pro-3 – glutamate-5-semialdehyde dehydrogenase, Neurospora crassa

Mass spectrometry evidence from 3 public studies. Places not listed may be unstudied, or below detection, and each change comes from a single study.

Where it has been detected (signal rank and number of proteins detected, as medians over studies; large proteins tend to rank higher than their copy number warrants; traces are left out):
cultured cells — #420 of 3200 (2 studies, 320 to 500)
mycelium — #680 of 3600 (1 study)
conidia — #890 of 3600 (1 study)